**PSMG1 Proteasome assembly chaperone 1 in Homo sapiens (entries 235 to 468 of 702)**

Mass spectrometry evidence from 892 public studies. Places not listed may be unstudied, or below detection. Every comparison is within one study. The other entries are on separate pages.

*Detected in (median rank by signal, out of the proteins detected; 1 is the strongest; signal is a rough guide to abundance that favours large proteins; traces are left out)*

• microglia; #2400 of 7200 (1 study)
• OVCAR-8 cells; #2200 of 6000 (3 studies, 1400 to 2800)
• NCI-H660 cells; #2800 of 9500 (1 study)
• myotubes; #2000 of 4800 (1 study)
• colorectal tumor; #2600 of 8000 (2 studies, 2500 to 2700)
• coronary artery endothelial cells; #2000 of 4700 (3 studies, 1900 to 2700)
• infected red blood cells (Plasmodium falciparum with Homo sapiens); #1300 of 1900 (1 study)
• BJ-5ta cells; #2300 of 6400 (1 study)
• SK-BR-3 cells; #2200 of 5600 (3 studies, 2100 to 3100)
• Kasumi-1 cells; #1900 of 4500 (3 studies, 1600 to 2200)
• NCI-H2030 cells; #2200 of 5600 (2 studies, 2000 to 2400)
• MCF-7 cells; #2100 of 5000 (27 studies, middle half 1400 to 2500)
• MD55A3 cells; #2600 of 7700 (1 study)
• N/TERT keratinocytes; #2000 of 4700 (1 study)
• organotypic epidermis; #2400 of 6700 (1 study)
• blood outgrowth endothelial cells; #2700 of 8300 (1 study)
• T cells; #1800 of 3900 (6 studies, 380 to 2600)
• activated CD4+ T cells; #1700 of 3400 (1 study)
• Patu-T cells; #1500 of 2800 (1 study)
• LX-2 cells; #2500 of 7300 (2 studies, 1600 to 3500)
• EA.hy926 cells; #2600 of 7900 (2 studies, 2400 to 2900)
• SK-N-BE(2) cells (Homo sapiens with Human alphaherpesvirus 3); #2200 of 5600 (1 study)
• pericytes; #2400 of 6500 (1 study)
• skeletal muscle myotubes; #1800 of 3600 (1 study)
• DAOY cells; #2300 of 5900 (2 studies, 840 to 3700)
• lung microvascular endothelial cells; #2000 of 4600 (1 study)
• colorectal cancer organoids; #2400 of 6300 (2 studies, 1400 to 3300)
• choroid plexus organoids; #2400 of 6300 (1 study)
• SW1710 cells; #1500 of 2500 (1 study)
• embryonic stem cells; #2500 of 7200 (5 studies, 1200 to 3900)
• differentiated neural progenitor cells; #2300 of 5900 (1 study)
• OCI-AML2 cells; #2200 of 5200 (2 studies, 1700 to 2600)
• TEX cells; #2500 of 6800 (1 study)
• 451Lu cells; #1900 of 4000 (1 study)
• AC16 cells (Homo sapiens with Severe acute respiratory syndrome coronavirus 2); #2000 of 4400 (1 study)
• urothelial tumor cells; #1800 of 3700 (1 study)
• pancreatic cancer cell lines; #1800 of 3500 (1 study)
• renal proximal tubular epithelial cells (Homo sapiens with BK polyomavirus); #2600 of 7500 (1 study)
• NALM-6 cells; #2700 of 8100 (1 study)
• KM12 cells; #2500 of 6700 (1 study)
• SUP-T1 cells; #1600 of 2700 (2 studies, 1500 to 1700)
• MDA-MB-231 cells; #2100 of 4800 (32 studies, middle half 1600 to 2500)
• PL-21 cells; #2300 of 5700 (1 study)
• tumor interstitial fluid; #1400 of 2200 (1 study)
• OV231 cells; #2600 of 7200 (1 study)
• prostate cancer organoids; #2600 of 7100 (1 study)
• Hs 766T cells; #1400 of 2100 (1 study)
• HCCLM3 cells; #2400 of 5800 (1 study)
• brain microvascular endothelial cells; #2200 of 4900 (5 studies, 1900 to 2900)
• Huh7 xenograft tumor (Homo sapiens with Mus musculus); #2100 of 4400 (1 study)
• MCF7 and T47D cells; #2700 of 7400 (1 study)
• endothelial colony forming cells; #2800 of 8300 (1 study)
• CHLA-266 cells; #1600 of 2700 (1 study)
• SD-1 cells; #2300 of 5700 (1 study)
• dermal fibroblasts; #2400 of 6100 (4 studies, 1500 to 3000)
• oral squamous cell carcinoma; #2100 of 4600 (1 study)
• pericytes (Homo sapiens with Human immunodeficiency virus 1 with Severe acute respiratory syndrome coronavirus 2); #2500 of 6500 (1 study)
• HPAF-II cells; #1800 of 3400 (2 studies, 1200 to 2400)
• ovarian clear cell carcinoma cells; #2400 of 6100 (1 study)
• ME-1 cells; #2400 of 5800 (1 study)
• SW480 and SW620 cells; #1900 of 3700 (1 study)
• MM.1S cells; #2300 of 5600 (8 studies, middle half 1400 to 2400)
• cerebral organoids; #2600 of 6800 (5 studies, 1400 to 4000)
• UMRC-2 cells; #1500 of 2400 (1 study)
• granulosa cells; #2400 of 5700 (1 study)
• CD4+ T cells; #2800 of 7700 (2 studies, 1200 to 4400)
• SH-SY5Y cells; #2800 of 8000 (10 studies, middle half 2100 to 4200)
• neuroblastoma cells; #1900 of 3800 (1 study)
• RCC4 cells; #2500 of 6300 (1 study)
• KG-1a cells; #2400 of 6000 (1 study)
• HPDE cells; #1600 of 2500 (1 study)
• endometrium; #2000 of 4000 (1 study)
• Ewing sarcoma xenograft tumors (Homo sapiens with Mus musculus); #2300 of 5600 (1 study)
• acute myeloid leukemia cells; #2100 of 4300 (1 study)
• NCI-H838 cells; #1800 of 3100 (1 study)
• pancreatic stellate cells; #2000 of 4200 (1 study)
• melanoma; #2700 of 7300 (3 studies, 1700 to 4800)
• keratinocytes; #2000 of 4200 (5 studies, 1900 to 2500)
• THP-1 macrophages (Homo sapiens with Vaccinia virus); #2700 of 7200 (1 study)
• PeTa cells; #1900 of 3700 (1 study)
• HPNE cells; #2200 of 4900 (1 study)
• HFF-1 cells; #2300 of 5400 (3 studies, 1900 to 2700)
• Tig120 fibroblasts; #1900 of 3500 (1 study)
• pluripotent stem cells; #2400 of 5600 (1 study)
• fibroblasts; #2500 of 6000 (4 studies, 1900 to 3400)
• A549 cells; #2600 of 6500 (21 studies, middle half 2200 to 3200)
• ACHN cells; #1900 of 3400 (1 study)
• 2102Ep cells; #1800 of 3200 (1 study)
• A673 cells; #2500 of 5900 (2 studies, 1800 to 3200)
• VM-Cub-1 cells; #1600 of 2400 (1 study)
• MCF7-TR cells; #1800 of 3100 (1 study)
• RERF-LC-KJ cells; #1800 of 3300 (1 study)
• H1688 cells; #1500 of 2200 (1 study)
• Caco-2 cells; #2400 of 5200 (5 studies, 560 to 3100)
• QBI-293 cells; #2700 of 7000 (1 study)
• patient-derived glioblastoma cells; #2100 of 4100 (1 study)
• EOL-1 cells; #2500 of 5900 (1 study)
• Huh7 cells; #2800 of 7400 (9 studies, middle half 2000 to 3400)
• internal thoracic artery endothelial cells; #1800 of 3000 (1 study)
• BT-474 cells; #2500 of 5800 (4 studies, 1700 to 3300)
• dental pulp stem cells; #2200 of 4400 (1 study)
• A375 cells; #2500 of 6000 (13 studies, middle half 1400 to 2600)
• CD34+ bone marrow cells; #2100 of 4100 (1 study)
• 293T cells (Homo sapiens with Severe acute respiratory syndrome coronavirus 2); #2900 of 7600 (1 study)
• OPM-2 cells; #3000 of 8100 (1 study)
• cultured adipocytes; #2500 of 6000 (1 study)
• U251 cells; #2400 of 5400 (3 studies, 720 to 2500)
• glioblastoma stem cells; #1900 of 3400 (1 study)
• MelJuSo cells; #2300 of 5000 (2 studies, 2200 to 2500)
• HaCaT cells; #2900 of 7500 (4 studies, 1200 to 3800)
• MEL202 R625G-DEG cells; #2900 of 7900 (1 study)
• endothelial cells; #2200 of 4300 (1 study)
• C3A cells; #2000 of 3400 (1 study)
• 293T cells; #2400 of 5400 (2 studies, 2000 to 2900)
• SNU-423 cells; #2700 of 6600 (1 study)
• BT12 cells; #1600 of 2400 (1 study)
• OCI-AML5 cells; #2600 of 5900 (1 study)
• NB1 cells; #3100 of 8300 (2 studies, 1700 to 4400)
• stem cell-derived cerebral organoids; #2500 of 5600 (1 study)
• iPSC-derived neuronal cells; #2900 of 7600 (1 study)
• iPSC-derived astrocytes (Homo sapiens with JC polyomavirus); #2900 of 7600 (1 study)
• placenta barrier model; #2800 of 7000 (1 study)
• RD cells (Homo sapiens with Enterovirus A71); #1700 of 2600 (1 study)
• pericytes (Homo sapiens with Severe acute respiratory syndrome coronavirus 2); #2700 of 6500 (1 study)
• primary hepatocytes; #2500 of 5400 (2 studies, 2300 to 2600)
• osteosarcoma cells; #2900 of 7100 (1 study)
• WPMY-1 cells; #1900 of 3100 (1 study)
• ACH-3P cells; #1700 of 2600 (1 study)
• QH cells; #2000 of 3500 (1 study)
• HK-2 cells; #2300 of 4600 (2 studies)
• mature monocyte-derived dendritic cells (Homo sapiens with human herpesvirus 1); #2100 of 3800 (1 study)
• RPTEC/TERT1 cells; #2000 of 3300 (2 studies, 1700 to 2300)
• SK-MEL-28 cells; #3600 of 11000 (1 study)
• BT-549 cells; #2600 of 5900 (4 studies, 2200 to 4700)
• epidermis of skin equivalent; #2100 of 3700 (1 study)
• mesangial cells; #2800 of 6800 (1 study)
• SK-N-BE(2) cells; #2800 of 6600 (2 studies, 2500 to 3000)
• AsPC-1 cells; #2500 of 5300 (2 studies, 1500 to 3500)
• MRC-5 cells; #2400 of 4700 (2 studies, 1300 to 3400)
• RPE1 cells; #2100 of 3800 (2 studies, 1600 to 2700)
• bone marrow mesenchymal progenitor cells; #2000 of 3500 (1 study)
• U2OS cells; #2500 of 5400 (15 studies, middle half 1900 to 2800)
• OE33 cells; #2400 of 4600 (2 studies, 1600 to 3200)
• lentoid bodies; #3300 of 8700 (1 study)
• colon goblet cells; #2900 of 6800 (1 study)
• Calu-3 cells (Homo sapiens with Severe acute respiratory syndrome coronavirus 2); #3000 of 7400 (4 studies, 1300 to 3400)
• LN-229 cells; #1900 of 2900 (1 study)
• Huh7 cells (Homo sapiens with Severe acute respiratory syndrome coronavirus 2); #2700 of 5900 (2 studies, 2100 to 3400)
• peripheral blood leukemia cells; #2700 of 5600 (3 studies, 2400 to 3000)
• cancer-associated fibroblasts; #2900 of 6700 (2 studies, 2300 to 3500)
• exocrine pancreas; #2900 of 6700 (1 study)
• 2-cell embryo; #2800 of 6100 (1 study)
• double-positive cells; #2700 of 5800 (1 study)
• induced neurons; #3100 of 7600 (3 studies, 3000 to 4900)
• skin organoid epidermis; #3000 of 7100 (1 study)
• cultured breast cell line; #3000 of 6900 (1 study)
• A549-ACE2 cells (Homo sapiens with Severe acute respiratory syndrome-related coronavirus); #2700 of 5700 (1 study)
• cardiac fibroblasts; #2300 of 3900 (1 study)
• aortic smooth muscle cells; #2600 of 5300 (1 study)
• breast tumor; #2700 of 5400 (2 studies, 690 to 4600)
• HFFF2 cells (Homo sapiens with Human betaherpesvirus 5); #3000 of 6800 (1 study)
• SU.86.86 cells; #3200 of 7900 (1 study)
• Caco-2 cells (Homo sapiens with Severe acute respiratory syndrome coronavirus 2); #2600 of 5100 (4 studies, 2200 to 3100)
• patient-derived tumoroids; #3000 of 6600 (1 study)
• OKF6/TERT1 cells; #2400 of 4100 (1 study)
• WM239A cells; #3100 of 7200 (1 study)
• HK-2 cells (Homo sapiens with Severe acute respiratory syndrome coronavirus 2); #2400 of 4300 (1 study)
• HCT-15 cells; #2800 of 5900 (2 studies, 1300 to 4400)
• podocytes; #2000 of 2900 (1 study)
• VCaP cells; #2900 of 6300 (2 studies, 2400 to 3500)
• iPSC-derived dopaminergic neurons; #3500 of 8800 (1 study)
• A-498 cells; #2700 of 5300 (2 studies, 1800 to 3600)
• medulloblastoma tumor; #3400 of 8300 (1 study)
• skin fibroblasts; #2500 of 4400 (5 studies, 1700 to 2900)
• ovarian tumor; #3200 of 7300 (3 studies, 3000 to 3400)
• NLF cells; #2200 of 3600 (1 study)
• JSQ-3 cells; #2100 of 3300 (1 study)
• ERα-CALUX cells; #2600 of 4700 (1 study)
• iPSC-derived astrocytes; #3100 of 6900 (3 studies, 2400 to 4400)
• A549-ACE2 cells; #2800 of 5700 (3 studies, 2100 to 4100)
• Calu-3 cells; #3200 of 7400 (2 studies, 2700 to 3800)
• A549-hACE2 cells (Homo sapiens with Severe acute respiratory syndrome coronavirus 2); #3100 of 6700 (1 study)
• NCI-H1568 cells; #3200 of 7200 (1 study)
• THP-1 macrophages; #2800 of 5500 (6 studies, 2100 to 3200)
• lymphoblastoid cells; #2300 of 3600 (2 studies, 1700 to 2800)
• gastric cancer cell lines; #3300 of 7500 (1 study)
• mesenchymal stem cells; #3200 of 7200 (2 studies, 2400 to 3900)
• A549 cells (Homo sapiens with Influenza A virus); #3200 of 7100 (4 studies, 1800 to 4900)
• H1975 cells; #2100 of 3000 (1 study)
• LGG275 astrocytoma cells; #2800 of 5300 (1 study)
• bone marrow mesenchymal stem cells; #3200 of 7100 (1 study)
• blastocyst; #2900 of 5800 (1 study)
• OCI-AML3 cells; #2500 of 4300 (3 studies, 2000 to 2900)
• SEM cells; #3500 of 8100 (1 study)
• iPSC-derived myoblasts; #2900 of 5700 (1 study)
• A549 cells (Homo sapiens with Severe acute respiratory syndrome coronavirus 2); #2600 of 4500 (3 studies, 2200 to 3900)
• A549-hACE2 cells; #3200 of 6700 (1 study)
• kidney; #2400 of 3900 (1 study)
• brain organoids (Homo sapiens with Oropouche virus); #2800 of 5200 (1 study)
• 1BR3-hTERT cells; #3300 of 7400 (1 study)
• fibroblasts (Homo sapiens with Murine respirovirus); #3300 of 7300 (1 study)
• neuroepithelial stem cells; #2200 of 3200 (1 study)
• monocyte-derived mature dendritic cells (Homo sapiens with Human alphaherpesvirus 1); #2400 of 3900 (1 study)
• OCI-Ly1 cells; #3500 of 7900 (1 study)
• Panc 10.05 cells; #2900 of 5500 (1 study)
• VL-17A cells; #3000 of 6100 (1 study)
• Hs 578T cells; #2900 of 5600 (2 studies, 2200 to 3600)
• liver; #3000 of 6100 (5 studies, 2500 to 4400)
• peripheral blood leukocytes; #2500 of 4100 (1 study)
• liver metastasis; #3300 of 7000 (1 study)
• HFFF2 cells; #3200 of 6700 (1 study)
• MDA-MB-231-LM2 cells; #3000 of 5600 (1 study)
• 3D bone model; #2300 of 3300 (1 study)
• neurons; #3000 of 5800 (1 study)
• Burkitt lymphoma tumor; #2800 of 4900 (1 study)
• A549-ACE2 cells (Homo sapiens with Severe acute respiratory syndrome coronavirus 2); #3000 of 5700 (3 studies, 2200 to 4100)
• LNCaP AI cells; #3300 of 6700 (1 study)
• SCC61 cells; #2300 of 3300 (1 study)
• Mast97 cells; #3700 of 8700 (1 study)
• kidney tubular epithelial cells; #3800 of 9200 (1 study)
• myocardium; #3100 of 6000 (1 study)
• DKFZ-BT40 cells; #3000 of 5600 (1 study)
• cardiac organoids; #3200 of 6600 (1 study)
• MAST109 cells; #3700 of 8700 (1 study)
• Expi293F cells; #2400 of 3400 (1 study)
• KCNR cells; #3800 of 8700 (1 study)
• Hep3B2.1-7 cells; #3300 of 6600 (1 study)
• TIG-3 cells; #3300 of 6700 (1 study)
• giant cell tumor of bone cells; #3400 of 7000 (1 study)
• mature monocyte-derived dendritic cells; #2500 of 3800 (1 study)
• rectal cancer; #2600 of 4000 (1 study)
• pleura; #3000 of 5500 (1 study)
• ML-2 cells; #3100 of 5800 (1 study)
• HFFF-TERT fibroblasts (Homo sapiens with Human betaherpesvirus 5); #3600 of 7800 (1 study)